# Oryza sativa Transmembrane 9 superfamily member (Os08g0555200)

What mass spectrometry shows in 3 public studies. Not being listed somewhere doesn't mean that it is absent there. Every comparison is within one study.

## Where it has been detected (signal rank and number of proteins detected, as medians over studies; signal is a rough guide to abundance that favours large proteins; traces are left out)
shoot	no. 1400 of 4300 (1 study)
shoot (Oryza sativa with Rhizoctonia solani)	no. 1600 of 4300 (1 study)
seedling	no. 2700 of 4200 (1 study)
leaf	no. 4200 of 6200 (1 study)